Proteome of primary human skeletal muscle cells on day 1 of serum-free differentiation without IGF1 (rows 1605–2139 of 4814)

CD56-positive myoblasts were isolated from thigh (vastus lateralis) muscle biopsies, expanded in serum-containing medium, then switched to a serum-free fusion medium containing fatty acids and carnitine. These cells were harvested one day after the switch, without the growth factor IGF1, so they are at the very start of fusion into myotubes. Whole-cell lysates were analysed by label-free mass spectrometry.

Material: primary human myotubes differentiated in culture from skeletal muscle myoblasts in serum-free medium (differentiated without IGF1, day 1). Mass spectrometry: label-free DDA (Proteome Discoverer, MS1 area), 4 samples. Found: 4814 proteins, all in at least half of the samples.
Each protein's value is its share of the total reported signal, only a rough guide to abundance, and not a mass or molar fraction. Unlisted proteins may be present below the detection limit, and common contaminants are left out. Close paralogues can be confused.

gene name	description	abundance (ppm)
PRRC1	Protein PRRC1	110
PI4K2A	Phosphatidylinositol 4-kinase type 2-alpha	110
COPS5	COP9 signalosome complex subunit 5	110
C4A	Complement C4-A	110
DPM3	Dolichol-phosphate mannosyltransferase subunit 3	110
CHN1	N-chimaerin	110
SEMA4C	Semaphorin-4C	110
HSD17B11	Estradiol 17-beta-dehydrogenase 11	110
PPIL1	Peptidyl-prolyl cis-trans isomerase-like 1	110
GYS1	Glycogen [starch] synthase, muscle	110
CSDE1	Cold shock domain-containing protein E1	100
BUB3	Mitotic checkpoint protein BUB3	100
DAB2	Disabled homolog 2	100
EPHA2	Ephrin type-A receptor 2	100
ACAT2	Acetyl-CoA acetyltransferase, cytosolic	100
MAP2K3	Dual specificity mitogen-activated protein kinase kinase 3	100
ATP5F1EP2	ATP synthase subunit epsilon-like protein, mitochondrial	100
ARHGEF2	Rho guanine nucleotide exchange factor 2	100
RAC2	Ras-related C3 botulinum toxin substrate 2	100
GPX4	Phospholipid hydroperoxide glutathione peroxidase GPX4	100
PFDN2	Prefoldin subunit 2	100
RRAS2	Ras-related protein R-Ras2	100
RAP1A	Ras-related protein Rap-1A	100
SF3A3	Splicing factor 3A subunit 3	100
SF3B1	Splicing factor 3B subunit 1	100
PBXIP1	Pre-B-cell leukemia transcription factor-interacting protein 1	100
SEPTIN10	Septin-10	100
POGLUT3	Protein O-glucosyltransferase 3	100
ALDH3A2	Aldehyde dehydrogenase family 3 member A2	100
PPP2CB	Serine/threonine-protein phosphatase 2A catalytic subunit beta isoform	100
SLAIN2	SLAIN motif-containing protein 2	100
CARM1	Histone-arginine methyltransferase CARM1	100
YKT6	Synaptobrevin homolog YKT6	100
GMFB	Glia maturation factor beta	100
ACSL3	Fatty acid CoA ligase Acsl3	100
ACO1	Cytoplasmic aconitate hydratase	100
ADRM1	Proteasomal ubiquitin receptor ADRM1	100
TRUB1	Pseudouridylate synthase TRUB1	100
DLAT	Dihydrolipoyllysine-residue acetyltransferase component of pyruvate dehydrogenase complex, mitochondrial	100
OCIAD1	OCIA domain-containing protein 1	100
LIMS4	LIM and senescent cell antigen-like-containing domain protein 4	100
LRRC47	Leucine-rich repeat-containing protein 47	100
HDGFL3	Hepatoma-derived growth factor-related protein 3	100
FKBP8	Peptidyl-prolyl cis-trans isomerase FKBP8	100
SUGT1	Protein SGT1 homolog	100
ENOPH1	Enolase-phosphatase E1	100
EPN1	Epsin-1	100
ANKRD17	Ankyrin repeat domain-containing protein 17	100
WARS2	Tryptophan--tRNA ligase, mitochondrial	100
SUCLG2	Succinate--CoA ligase [GDP-forming] subunit beta, mitochondrial	100
PSAP	Prosaposin	100
SEC24C	Protein transport protein Sec24C	100
CNBP	CCHC-type zinc finger nucleic acid binding protein	100
CCDC47	PAT complex subunit CCDC47	100
NAA15	N-alpha-acetyltransferase 15, NatA auxiliary subunit	100
CHMP1A	Charged multivesicular body protein 1a	100
RCN3	Reticulocalbin-3	100
TRAM1	Translocating chain-associated membrane protein 1	100
CHORDC1	Cysteine and histidine-rich domain-containing protein 1	100
ABCF2	ATP-binding cassette sub-family F member 2	100
PPME1	Protein phosphatase methylesterase 1	100
UBAP2L	Ubiquitin-associated protein 2-like	100
RMDN1	Regulator of microtubule dynamics protein 1	100
TRIP6	Thyroid receptor-interacting protein 6	100
HAGH	Hydroxyacylglutathione hydrolase, mitochondrial	100
EIF2AK2	Interferon-induced, double-stranded RNA-activated protein kinase	100
LETM1	Mitochondrial proton/calcium exchanger protein	100
PSPC1	Paraspeckle component 1	100
MFSD10	Major facilitator superfamily domain-containing protein 10	100
EXOC4	Exocyst complex component 4	100
RELL1	RELT-like protein 1	100
TMED3	Transmembrane emp24 domain-containing protein 3	100
MON2	Protein MON2 homolog	99
YIF1B	Protein YIF1B	99
PITHD1	PITH domain-containing protein 1	99
JAGN1	Protein jagunal homolog 1	99
IARS2	Isoleucine--tRNA ligase, mitochondrial	99
DIS3	Exosome complex exonuclease RRP44	98
HSP90AA4P	Putative heat shock protein HSP 90-alpha A4	98
SRM	Spermidine synthase	98
ARMCX2	Armadillo repeat-containing X-linked protein 2	98
SYNPO2	Synaptopodin-2	98
DCK	Deoxycytidine kinase	98
SPARC	SPARC	98
SERPINB8	Serpin B8	98
TEX2	Testis-expressed protein 2	98
HTRA3	Serine protease HTRA3	98
SRRT	Serrate RNA effector molecule homolog	98
UBE2Z	Ubiquitin-conjugating enzyme E2 Z	98
SAP18	Histone deacetylase complex subunit SAP18	98
CIAPIN1	Anamorsin	98
STT3B	Dolichyl-diphosphooligosaccharide--protein glycosyltransferase subunit STT3B	98
PPP1CC	Serine/threonine-protein phosphatase PP1-gamma catalytic subunit	98
SRP54	Signal recognition particle subunit SRP54	98
DDX46	Probable ATP-dependent RNA helicase DDX46	98
UBA6	Ubiquitin-like modifier-activating enzyme 6	97
FAM120A	Constitutive coactivator of PPAR-gamma-like protein 1	97
NBAS	NBAS subunit of NRZ tethering complex	97
PPP1R9B	Neurabin-2	97
PTPN6	Tyrosine-protein phosphatase non-receptor type 6	97
GLUL	Glutamine synthetase	97
BPNT1	3'(2'),5'-bisphosphate nucleotidase 1	97
TSPYL1	Testis-specific Y-encoded-like protein 1	97
ATXN2	Ataxin-2	97
DAP3	Small ribosomal subunit protein mS29	97
LMF2	Lipase maturation factor 2	97
VPS4B	Vacuolar protein sorting-associated protein 4B	96
EEF1E1	Eukaryotic translation elongation factor 1 epsilon-1	96
PLCD1	1-phosphatidylinositol 4,5-bisphosphate phosphodiesterase delta-1	96
DHRS7	Dehydrogenase/reductase SDR family member 7	96
WASF2	Actin-binding protein WASF2	96
SLC2A1	Solute carrier family 2, facilitated glucose transporter member 1	96
YBX3	Y-box-binding protein 3	96
TRAPPC3	Trafficking protein particle complex subunit 3	96
EFTUD2	116 kDa U5 small nuclear ribonucleoprotein component	96
AHCYL1	S-adenosylhomocysteine hydrolase-like protein 1	96
TOR1AIP2	Torsin-1A-interacting protein 2	96
PRPF3	U4/U6 small nuclear ribonucleoprotein Prp3	95
AP1G1	AP-1 complex subunit gamma-1	95
SUMF2	Inactive C-alpha-formylglycine-generating enzyme 2	95
COX20	Cytochrome c oxidase assembly protein COX20, mitochondrial	95
NGFR	Tumor necrosis factor receptor superfamily member 16	95
MPDU1	Mannose-P-dolichol utilization defect 1 protein	95
AGPS	Alkyldihydroxyacetonephosphate synthase, peroxisomal	95
ORMDL3	ORM1-like protein 3	95
CZIB	CXXC motif containing zinc binding protein	95
RTN2	Reticulon-2	95
EMG1	Ribosomal RNA small subunit methyltransferase NEP1	94
TMEM205	Transmembrane protein 205	94
HSPH1	Heat shock protein 105 kDa	94
DIAPH1	Protein diaphanous homolog 1	94
ITGB5	Integrin beta-5	94
GATM	Glycine amidinotransferase, mitochondrial	94
SRP72	Signal recognition particle subunit SRP72	94
APEH	Acylamino-acid-releasing enzyme	94
FER	Tyrosine-protein kinase Fer	94
AHNAK2	Protein AHNAK2	94
UBA3	NEDD8-activating enzyme E1 catalytic subunit	94
SLC29A1	Equilibrative nucleoside transporter 1	94
CAMSAP1	Calmodulin-regulated spectrin-associated protein 1	93
OGDH	2-oxoglutarate dehydrogenase complex component E1	93
SF3B4	Splicing factor 3B subunit 4	93
RALB	Ras-related protein Ral-B	93
EIF3M	Eukaryotic translation initiation factor 3 subunit M	93
QDPR	Dihydropteridine reductase	93
ADSL	Adenylosuccinate lyase	93
RAB8A	Ras-related protein Rab-8A	93
TJP1	Tight junction protein 1	93
METAP2	Methionine aminopeptidase 2	93
BAIAP2	BAR/IMD domain-containing adapter protein 2	93
POFUT2	GDP-fucose protein O-fucosyltransferase 2	93
RAB34	Ras-related protein Rab-34	93
ACAA1	3-ketoacyl-CoA thiolase, peroxisomal	92
ACTR1B	Beta-centractin	92
TOMM70	Mitochondrial import receptor subunit TOM70	92
CPSF2	Cleavage and polyadenylation specificity factor subunit 2	92
NT5C	5'(3')-deoxyribonucleotidase, cytosolic type	92
ELOVL1	Very long chain fatty acid elongase 1	92
ACADM	Medium-chain specific acyl-CoA dehydrogenase, mitochondrial	92
NME2P1	Putative nucleoside diphosphate kinase	92
NIT2	Omega-amidase NIT2	92
METAP1	Methionine aminopeptidase 1	92
HDGFL2	Hepatoma-derived growth factor-related protein 2	92
RAP2B	Ras-related protein Rap-2b	92
UNC45B	Protein unc-45 homolog B	92
MPI	Mannose-6-phosphate isomerase	92
FAH	Fumarylacetoacetase	92
NUDT16L1	Tudor-interacting repair regulator protein	92
FERMT3	Fermitin family homolog 3	92
TOP1	DNA topoisomerase 1	92
FAHD2A	Oxaloacetate tautomerase FAHD2A, mitochondrial	91
ZMPSTE24	CAAX prenyl protease 1 homolog	91
VPS37B	Vacuolar protein sorting-associated protein 37B	91
RAB3GAP1	Rab3 GTPase-activating protein catalytic subunit	91
SWAP70	Switch-associated protein 70	91
RAB5A	Ras-related protein Rab-5A	91
UBR4	E3 ubiquitin-protein ligase UBR4	91
HMGCL	Hydroxymethylglutaryl-CoA lyase, mitochondrial	91
ROCK2	Rho-associated protein kinase 2	91
SRA1	Steroid receptor RNA activator 1	91
CYRIB	CYFIP-related Rac1 interactor B	91
CDK6	Cyclin-dependent kinase 6	91
NCLN	BOS complex subunit NCLN	91
PTGR3	Prostaglandin reductase 3	90
CTTNBP2NL	CTTNBP2 N-terminal-like protein	90
RPS28	Small ribosomal subunit protein eS28	90
HLA-B	HLA class I histocompatibility antigen, B alpha chain	90
RCC2	Protein RCC2	90
DNAJB1	DnaJ homolog subfamily B member 1	90
LSM14A	Protein LSM14 homolog A	90
TSC2	Tuberin	90
HTRA1	Serine protease HTRA1	90
ATP1B1	Sodium/potassium-transporting ATPase subunit beta-1	90
LAMC1	Laminin subunit gamma-1	90
ARL6IP4	ADP-ribosylation factor-like protein 6-interacting protein 4	90
NUP93	Nuclear pore complex protein Nup93	90
SLK	STE20-like serine/threonine-protein kinase	90
ACTL6A	Actin-like protein 6A	90
AKR1C1	Aldo-keto reductase family 1 member C1	90
BLMH	Bleomycin hydrolase	90
GABARAP	Gamma-aminobutyric acid receptor-associated protein	90
TNS3	Tensin-3	90
SUN2	SUN domain-containing protein 2	90
SEC24D	Protein transport protein Sec24D	90
ATP6V1G1	V-type proton ATPase subunit G 1	89
GATD1	Glutamine amidotransferase-like class 1 domain-containing protein 1	89
UBXN1	UBX domain-containing protein 1	89
UBLCP1	Ubiquitin-like domain-containing CTD phosphatase 1	89
PLBD2	Putative phospholipase B-like 2	89
DNAJC7	DnaJ homolog subfamily C member 7	89
PWP2	Periodic tryptophan protein 2 homolog	89
IDH3G	Isocitrate dehydrogenase [NAD] subunit gamma, mitochondrial	89
MRPL44	Large ribosomal subunit protein mL44	89
CAV3	Caveolin-3	89
FN3KRP	Ketosamine-3-kinase	89
PSMD9	26S proteasome non-ATPase regulatory subunit 9	88
VKORC1L1	Vitamin K epoxide reductase complex subunit 1-like protein 1	88
MARVELD1	MARVEL domain-containing protein 1	88
GSTZ1	Maleylacetoacetate isomerase	88
NDUFS5	NADH dehydrogenase [ubiquinone] iron-sulfur protein 5	88
ITPRID2	Protein ITPRID2	88
PIN4	Peptidyl-prolyl cis-trans isomerase NIMA-interacting 4	88
MAP2K1	Dual specificity mitogen-activated protein kinase kinase 1	88
MRPL39	Large ribosomal subunit protein mL39	88
SCCPDH	Saccharopine dehydrogenase-like oxidoreductase	88
DRG1	Developmentally-regulated GTP-binding protein 1	88
DKC1	H/ACA ribonucleoprotein complex subunit DKC1	88
NCKAP1	Nck-associated protein 1	88
VPS13D	Intermembrane lipid transfer protein VPS13D	88
DGLUCY	D-glutamate cyclase, mitochondrial	88
FAM98B	Protein FAM98B	88
IAH1	Isoamyl acetate-hydrolyzing esterase 1 homolog	88
DYNLT1	Dynein light chain Tctex-type 1	88
PYCARD	Apoptosis-associated speck-like protein containing a CARD	87
NDUFS1	NADH-ubiquinone oxidoreductase 75 kDa subunit, mitochondrial	87
IGF2R	Cation-independent mannose-6-phosphate receptor	87
BCS1L	Mitochondrial chaperone BCS1	87
SUCLA2	Succinate--CoA ligase [ADP-forming] subunit beta, mitochondrial	87
SARDH	Sarcosine dehydrogenase, mitochondrial	87
RBX1	E3 ubiquitin-protein ligase RBX1	87
PAPSS2	Bifunctional 3'-phosphoadenosine 5'-phosphosulfate synthase 2	87
RIC8A	Chaperone Ric-8A	87
ATG3	Ubiquitin-like-conjugating enzyme ATG3	87
COL5A2	Collagen alpha-2(V) chain	87
NAMPT	Nicotinamide phosphoribosyltransferase	87
DPP3	Dipeptidyl peptidase 3	87
MAP2K2	Dual specificity mitogen-activated protein kinase kinase 2	86
NFS1	Cysteine desulfurase	86
TTLL12	Tubulin--tyrosine ligase-like protein 12	86
VAMP8	Vesicle-associated membrane protein 8	86
IRGQ	Immunity-related GTPase family Q protein	86
PRKACA	cAMP-dependent protein kinase catalytic subunit alpha	86
DYNC1LI1	Cytoplasmic dynein 1 light intermediate chain 1	86
HSDL2	Hydroxysteroid dehydrogenase-like protein 2	86
BRIX1	Ribosome biogenesis protein BRX1 homolog	86
SRPRA	Signal recognition particle receptor subunit alpha	86
SRP9	Signal recognition particle 9 kDa protein	86
ETHE1	Persulfide dioxygenase ETHE1, mitochondrial	86
HEBP1	Heme-binding protein 1	86
GRWD1	Glutamate-rich WD repeat-containing protein 1	86
P3H3	Prolyl 3-hydroxylase 3	85
SYNJ2BP	Synaptojanin-2-binding protein	85
SPG7	Mitochondrial inner membrane m-AAA protease component paraplegin	85
NDUFA9	NADH dehydrogenase [ubiquinone] 1 alpha subcomplex subunit 9, mitochondrial	85
TBC1D15	TBC1 domain family member 15	85
FNTB	Protein farnesyltransferase subunit beta	85
MRPL24	Large ribosomal subunit protein uL24m	85
KPNA3	Importin subunit alpha-4	85
COX7A2	Cytochrome c oxidase subunit 7A2, mitochondrial	85
TMEM30A	Cell cycle control protein 50A	85
PUM3	Pumilio homolog 3	85
ACBD3	Golgi resident protein GCP60	85
NUDT1	Oxidized purine nucleoside triphosphate hydrolase	85
ACP1	Low molecular weight phosphotyrosine protein phosphatase	84
PBDC1	Protein PBDC1	84
PTK7	Inactive tyrosine-protein kinase 7	84
TPP2	Tripeptidyl-peptidase 2	84
SF3A2	Splicing factor 3A subunit 2	84
DDRGK1	DDRGK domain-containing protein 1	84
LEMD2	LEM domain-containing protein 2	84
USP9X	Ubiquitin carboxyl-terminal hydrolase 9X	84
U2SURP	U2 snRNP-associated SURP motif-containing protein	84
NOP56	Nucleolar protein 56	84
CDV3	Protein CDV3 homolog	84
NDUFA13	NADH dehydrogenase [ubiquinone] 1 alpha subcomplex subunit 13	84
PRPF6	Pre-mRNA-processing factor 6	83
CEP170	Centrosomal protein of 170 kDa	83
UBR3	E3 ubiquitin-protein ligase UBR3	83
PLPBP	Pyridoxal phosphate homeostasis protein	83
MAPKAPK2	MAP kinase-activated protein kinase 2	83
GOPC	Golgi-associated PDZ and coiled-coil motif-containing protein	83
CNRIP1	CB1 cannabinoid receptor-interacting protein 1	83
EXOC8	Exocyst complex component 8	83
SMG9	Nonsense-mediated mRNA decay factor SMG9	83
ALG2	Alpha-1,3/1,6-mannosyltransferase ALG2	83
XPOT	Exportin-T	83
SMU1	WD40 repeat-containing protein SMU1	83
NOP58	Nucleolar protein 58	83
NAA50	N-alpha-acetyltransferase 50	83
DIABLO	Diablo IAP-binding mitochondrial protein	83
SCRN3	Secernin-3	83
SOD1	Superoxide dismutase [Cu-Zn]	83
IDUA	Alpha-L-iduronidase	83
GALNT2	Polypeptide N-acetylgalactosaminyltransferase 2	83
TLN2	Talin-2	83
ARMT1	Damage-control phosphatase ARMT1	83
ANKRD13A	Ankyrin repeat domain-containing protein 13A	83
GSDME	Gasdermin-E	83
CWF19L1	CWF19-like protein 1	83
FEN1	Flap endonuclease 1	82
ELP1	Elongator complex protein 1	82
TMEM126A	Transmembrane protein 126A	82
SMARCA4	SWI/SNF-related matrix-associated actin-dependent regulator of chromatin subfamily A member 4	82
TCOF1	Treacle protein	82
LXN	Latexin	82
MYL6	Myosin light polypeptide 6	82
SRP19	Signal recognition particle 19 kDa protein	82
RAB32	Ras-related protein Rab-32	82
GBP2	Guanylate-binding protein 2	82
VPS28	Vacuolar protein sorting-associated protein 28 homolog	82
PSME3IP1	PSME3-interacting protein	82
FAHD1	Oxaloacetate tautomerase FAHD1, mitochondrial	82
NT5DC1	5'-nucleotidase domain-containing protein 1	82
SPTLC1	Serine palmitoyltransferase 1	82
CFAP20	Cilia- and flagella-associated protein 20	82
TFPI2	Tissue factor pathway inhibitor 2	82
ABI1	Abl interactor 1	81
LGALS3BP	Galectin-3-binding protein	81
PSIP1	PC4 and SFRS1-interacting protein	81
EBP	3-beta-hydroxysteroid-Delta(8),Delta(7)-isomerase	81
LNPK	Endoplasmic reticulum junction formation protein lunapark	81
EXOSC5	Exosome complex component RRP46	81
TCEA1	Transcription elongation factor A protein 1	81
ZNF800	Zinc finger protein 800	81
NEK7	Serine/threonine-protein kinase Nek7	81
SMARCB1	SWI/SNF-related matrix-associated actin-dependent regulator of chromatin subfamily B member 1	81
KRAS	GTPase KRas	81
SACM1L	Phosphatidylinositol-3-phosphatase SAC1	81
RELA	Transcription factor p65	81
NRP1	Neuropilin-1	81
PTGFRN	Prostaglandin F2 receptor negative regulator	80
CUL3	Cullin-3	80
TIMM44	Mitochondrial import inner membrane translocase subunit TIM44	80
STAMBP	STAM-binding protein	80
CCN1	CCN family member 1	80
MYLK	Myosin light chain kinase, smooth muscle	80
SMC3	Structural maintenance of chromosomes protein 3	80
SDHB	Succinate dehydrogenase [ubiquinone] iron-sulfur subunit, mitochondrial	80
LSM6	U6 snRNA-associated Sm-like protein LSm6	80
THUMPD3	tRNA (guanine(6)-N(2))-methyltransferase THUMP3	80
PMPCB	Mitochondrial-processing peptidase subunit beta	80
THOC3	THO complex subunit 3	80
AP2A2	AP-2 complex subunit alpha-2	80
HDAC2	Histone deacetylase 2	80
P3H4	Endoplasmic reticulum protein SC65	79
OSTF1	Osteoclast-stimulating factor 1	79
ABCD3	ATP-binding cassette sub-family D member 3	79
ALDH18A1	Delta-1-pyrroline-5-carboxylate synthase	79
UBAC2	Ubiquitin-associated domain-containing protein 2	79
S100A8	Protein S100-A8	79
MAP3K7	Mitogen-activated protein kinase kinase kinase 7	79
BDH2	Dehydrogenase/reductase SDR family member 6	79
MYH8	Myosin-8	79
ATAD3B	ATPase family AAA domain-containing protein 3B	79
GNB4	Guanine nucleotide-binding protein subunit beta-4	78
GALNS	N-acetylgalactosamine-6-sulfatase	78
PALMD	Palmdelphin	78
DPM1	Dolichol-phosphate mannosyltransferase subunit 1	78
MAPK14	Mitogen-activated protein kinase 14	78
APOBEC2	C->U-editing enzyme APOBEC-2	78
MRE11	Double-strand break repair protein MRE11	78
BCAN	Brevican core protein	78
RBM4	RNA-binding protein 4	78
PFKM	ATP-dependent 6-phosphofructokinase, muscle type	78
GBF1	Golgi-specific brefeldin A-resistance guanine nucleotide exchange factor 1	78
PRMT5	Protein arginine N-methyltransferase 5	78
TBL1XR1	F-box-like/WD repeat-containing protein TBL1XR1	78
LBR	Delta(14)-sterol reductase LBR	78
NHERF1	Na(+)/H(+) exchange regulatory cofactor NHE-RF1	78
DCAF7	DDB1- and CUL4-associated factor 7	78
CRELD1	Protein disulfide isomerase CRELD1	78
IGF2BP2	Insulin-like growth factor 2 mRNA-binding protein 2	78
PPP4R1	Serine/threonine-protein phosphatase 4 regulatory subunit 1	78
NUDCD1	NudC domain-containing protein 1	77
CBR4	3-oxoacyl-[acyl-carrier-protein] reductase	77
STAU1	Double-stranded RNA-binding protein Staufen homolog 1	77
CISD2	CDGSH iron-sulfur domain-containing protein 2	77
GNPDA1	Glucosamine-6-phosphate deaminase 1	77
PTPN12	Tyrosine-protein phosphatase non-receptor type 12	77
PALM2AKAP2	PALM2-AKAP2 fusion protein	77
SGTB	Small glutamine-rich tetratricopeptide repeat-containing protein beta	77
RASA1	Ras GTPase-activating protein 1	77
CTNNAL1	Alpha-catulin	77
USP39	Ubiquitin carboxyl-terminal hydrolase 39	77
TUBA8	Tubulin alpha-8 chain	77
NIT1	Deaminated glutathione amidase	77
NUP160	Nuclear pore complex protein Nup160	77
PSMG1	Proteasome assembly chaperone 1	77
PRRC2C	Protein PRRC2C	77
TOR1AIP1	Torsin-1A-interacting protein 1	76
COA3	Cytochrome c oxidase assembly factor 3 homolog, mitochondrial	76
RILPL1	RILP-like protein 1	76
HNRNPLL	Heterogeneous nuclear ribonucleoprotein L-like	76
STK24	Serine/threonine-protein kinase 24	76
STING1	Stimulator of interferon genes protein	76
TUBGCP4	Gamma-tubulin complex component 4	76
NDUFC2	NADH dehydrogenase [ubiquinone] 1 subunit C2	76
EXOC2	Exocyst complex component 2	76
CELF2	CUGBP Elav-like family member 2	76
CHMP2B	Charged multivesicular body protein 2b	76
CRABP2	Cellular retinoic acid-binding protein 2	76
ASCC2	Activating signal cointegrator 1 complex subunit 2	76
AP3B1	AP-3 complex subunit beta-1	76
CCDC9B	Coiled-coil domain-containing protein 9B	75
CRELD2	Protein disulfide isomerase CRELD2	75
FAM98A	Protein FAM98A	75
ITPA	Inosine triphosphate pyrophosphatase	75
NACA4P	Putative nascent polypeptide-associated complex subunit alpha-like protein	75
ARFGAP1	ADP-ribosylation factor GTPase-activating protein 1	75
PMPCA	Mitochondrial-processing peptidase subunit alpha	75
TRMT5	tRNA (guanine(37)-N(1))-methyltransferase	75
MRPL12	Large ribosomal subunit protein bL12m	75
LYPLA1	Acyl-protein thioesterase 1	75
ADPGK	ADP-dependent glucokinase	75
SKIC8	Superkiller complex protein 8	75
IK	Protein Red	75
NDRG3	Protein NDRG3	75
CCAR2	Cell cycle and apoptosis regulator protein 2	75
DDX19B	ATP-dependent RNA helicase DDX19B	75
SH2D4A	SH2 domain-containing protein 4A	75
EXOSC7	Exosome complex component RRP42	75
MRI1	Methylthioribose-1-phosphate isomerase	75
NECAP2	Adaptin ear-binding coat-associated protein 2	74
SEPTIN5	Septin-5	74
PRPSAP1	Phosphoribosyl pyrophosphate synthase-associated protein 1	74
RPA1	Replication protein A 70 kDa DNA-binding subunit	74
MPZL1	Myelin protein zero-like protein 1	74
CRK	Adapter molecule crk	74
BCAM	Basal cell adhesion molecule	74
DNPEP	Aspartyl aminopeptidase	74
JUN	Transcription factor Jun	74
CNPY4	Protein canopy homolog 4	74
SRSF9	Serine/arginine-rich splicing factor 9	74
UROD	Uroporphyrinogen decarboxylase	74
RMDN3	Regulator of microtubule dynamics protein 3	74
MPST	3-mercaptopyruvate sulfurtransferase	74
SAFB	Scaffold attachment factor B1	74
FADD	FAS-associated death domain protein	74
SNRPC	U1 small nuclear ribonucleoprotein C	74
CLPX	ATP-dependent clpX-like chaperone, mitochondrial	74
PAPSS1	Bifunctional 3'-phosphoadenosine 5'-phosphosulfate synthase 1	74
PGAM5	Serine/threonine-protein phosphatase PGAM5, mitochondrial	74
TBL2	Transducin beta-like protein 2	74
SCRN2	Secernin-2	74
PIGS	GPI-anchor transamidase component PIGS	74
EXOC6B	Exocyst complex component 6B	74
DDX18	ATP-dependent RNA helicase DDX18	73
LUC7L3	Luc7-like protein 3	73
DNPH1	5-hydroxymethyl-dUMP N-hydrolase	73
NOP2	28S rRNA (cytosine(4447)-C(5))-methyltransferase	73
EDC4	Enhancer of mRNA-decapping protein 4	73
GSTM1	Glutathione S-transferase Mu 1	73
TUBB1	Tubulin beta-1 chain	73
FIP1L1	Pre-mRNA 3'-end-processing factor FIP1	73
POR	NADPH--cytochrome P450 reductase	73
AS3MT	Arsenite methyltransferase	73
AP3D1	AP-3 complex subunit delta-1	73
RBM3	RNA-binding protein 3	73
PAK4	Serine/threonine-protein kinase PAK 4	73
MICAL1	[F-actin]-monooxygenase MICAL1	73
AGO2	Protein argonaute-2	73
ALDH1L2	Mitochondrial 10-formyltetrahydrofolate dehydrogenase	73
DCTN4	Dynactin subunit 4	73
POLR2E	DNA-directed RNA polymerases I, II, and III subunit RPABC1	73
MYL6B	Myosin light chain 6B	73
PDE12	2',5'-phosphodiesterase 12	73
PLEKHM2	Pleckstrin homology domain-containing family M member 2	72
MCM2	DNA replication licensing factor MCM2	72
DPP7	Dipeptidyl peptidase 2	72
NEFM	Neurofilament medium polypeptide	72
GOSR1	Golgi SNAP receptor complex member 1	72
SELENBP1	Methanethiol oxidase	72
COG8	Conserved oligomeric Golgi complex subunit 8	72
NUDT2	Bis(5'-nucleosyl)-tetraphosphatase [asymmetrical]	72
RAB11A	Ras-related protein Rab-11A	72
OXR1	Oxidation resistance protein 1	72
PRPF40A	Pre-mRNA-processing factor 40 homolog A	72
EMC2	ER membrane protein complex subunit 2	72
GALE	UDP-glucose 4-epimerase	72
CASK	Peripheral plasma membrane protein CASK	72
RP2	Protein XRP2	72
DARS2	Aspartate--tRNA ligase, mitochondrial	72
PLPP3	Phospholipid phosphatase 3	72
VPS33B	Vacuolar protein sorting-associated protein 33B	72
VPS45	Vacuolar protein sorting-associated protein 45	72
SERPINB1	Leukocyte elastase inhibitor	72
MOGS	Mannosyl-oligosaccharide glucosidase	72
EMC3	ER membrane protein complex subunit 3	72
HCFC1	Host cell factor 1	72
MYG1	MYG1 exonuclease	71
DNAJA4	DnaJ homolog subfamily A member 4	71
NDUFB10	NADH dehydrogenase [ubiquinone] 1 beta subcomplex subunit 10	71
ADGRE5	Adhesion G protein-coupled receptor E5	71
GUK1	Guanylate kinase	71
PPFIBP1	Liprin-beta-1	71
GNG2	Guanine nucleotide-binding protein G(I)/G(S)/G(O) subunit gamma-2	71
ERC1	ELKS/Rab6-interacting/CAST family member 1	71
COL1A2	Collagen alpha-2(I) chain	71
TOM1	Target of Myb1 membrane trafficking protein	71
BCCIP	BRCA2 and CDKN1A-interacting protein	71
EBNA1BP2	Probable rRNA-processing protein EBP2	71
PFAS	Phosphoribosylformylglycinamidine synthase	71
SLC12A2	Solute carrier family 12 member 2	71
RAB5B	Ras-related protein Rab-5B	71
PHYHD1	Phytanoyl-CoA dioxygenase domain-containing protein 1	71
NDUFV1	NADH dehydrogenase [ubiquinone] flavoprotein 1, mitochondrial	71
F13A1	Coagulation factor XIII A chain	71
PREP	Prolyl endopeptidase	71
AP3S1	AP-3 complex subunit sigma-1	71
AFG3L2	Mitochondrial inner membrane m-AAA protease component AFG3L2	71
L3HYPDH	Trans-3-hydroxy-L-proline dehydratase	71
PCNP	PEST proteolytic signal-containing nuclear protein	71
MAPK8IP3	C-Jun-amino-terminal kinase-interacting protein 3	70
RELCH	RAB11-binding protein RELCH	70
PPP3R1	Calcineurin subunit B type 1	70
ASNS	Asparagine synthetase [glutamine-hydrolyzing]	70
CBFB	Core-binding factor subunit beta	70
TMED1	Transmembrane emp24 domain-containing protein 1	70
IGFBP3	Insulin-like growth factor-binding protein 3	70
QTRT1	Queuine tRNA-ribosyltransferase catalytic subunit 1	70
CTBP2	C-terminal-binding protein 2	70
NPLOC4	Nuclear protein localization protein 4 homolog	70
TNNT3	Troponin T, fast skeletal muscle	70
MAD2L1	Mitotic spindle assembly checkpoint protein MAD2A	70
SLC1A5	Neutral amino acid transporter B(0)	70